Metabolites in cardiac puncture plasma of chow-fed male C57BL/6J mice (HILIC positive mode)

Blood was drawn by cardiac puncture from male C57BL/6J mice kept on a standard chow diet and given plain drinking water until about 18 weeks of age. Cardiac blood represents the systemic circulation, after gut-derived compounds have passed through the liver. Polar metabolites and some lipids were measured by hydrophilic-interaction LC-MS in positive ion mode.

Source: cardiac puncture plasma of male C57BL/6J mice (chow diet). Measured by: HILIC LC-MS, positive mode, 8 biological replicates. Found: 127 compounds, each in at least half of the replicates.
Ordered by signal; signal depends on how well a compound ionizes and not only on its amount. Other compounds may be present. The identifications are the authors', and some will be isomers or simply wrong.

Carnitine; Betaine; CAR 2:0; Choline; Creatine; LPC 16:0; Glutamine; Hypoxanthine; Taurine; LPC 18:2; Lysine; Nicotinamide; Proline; N-Carbamoyl-beta-alanine; Arginine; Spermidine; LPC 18:0; Creatinine.
Leucine; Phenylalanine; Histidine; LPC 18:1; Trigonelline; Isoleucine; Alanine; 3-Dehydroxycarnitine; Allantoin; Valine; N6,N6,N6-Trimethyllysine; Deoxyguanosine; Xanthine; CAR 4:0; Tryptophan; 1-Methylhistamine; Pseudouridine; Methionine.
LPC 20:4; ADMA; SM 34:1;O2; Glycerophosphocholine; 1-Methylhistidine; Citrulline; Ornithine; Thiamine; 1-Methylnicotinamide; Tyrosine; Threonine; LPC 22:6; Homoserine; Hydroxyproline; Urocanic acid; Asparagine; N1-Acetylspermidine; Cytidine.
N1-Methyl-2-pyridone-5-carboxamide; N-Acetyltryptophan; SM 40:1;O2; LPE 16:0; Serine; Cytosine; Phenylacetylglycine; Phosphocholine; Glycine; Dimethylglycine; 6,8-Dihydroxypurine; SDMA; Methionine sulfoxide; DMGV; Glutamic acid; Histamine; CAR 4:0;OH; Anserine.
Thymidine; LPC 14:0; LPE 18:1; LPE 20:4; 7-Methylguanine; CAR 16:0; SM with a 18:0 acyl chain; Methylguanosine; Putrescine; CAR 5:0; CAR 18:1; 4-Acetamidobutanoic acid; 2'-Deoxycytidine; Carnosine; N6-Acetyllysine; CAR 6:0; SM with a 18:1 acyl chain; Imidazolepropionic acid.
N-Acetylglutamine; Myristoleic acid; N-Acetylphenylalanine; CAR 14:0; CAR 18:0; Kynurenic acid; CAR 14:1; alpha-Lactose; Biopterin; 1-Methylguanine; Sphingosine; Guanidoacetic acid; Acetylglycine; Methylguanidine; N-Acetylarginine; Homocitrulline; 2-Aminooctanoic acid; Glutamyl-Lysine.
2-Aminobutyric acid; Aspartic acid; N-Acetylputrescine; CAR 5:0;DC; CAR DC 3:0;Me; Imidazoleacetic acid; Homoarginine; CAR 10:0; 1-Methyladenosine; CAR 12:0; Sphinganine; SM with a 14:0 acyl chain; 5-Methylcytidine; CAR 5:1; Agmatine; CAR 18:1;OH; CAR 16:0;OH; Phytosphingosine.
SM with a 18:2 acyl chain.

Carnitine, betaine, acetylcarnitine, choline and creatine lead the list, as is usual for positive-mode polar profiling of mouse plasma, followed by abundant lysophosphatidylcholines and amino acids. Trigonelline, a plant alkaloid, probably comes from the chow's plant ingredients. Cardiac puncture can cause some haemolysis, which can raise purines such as hypoxanthine and xanthine.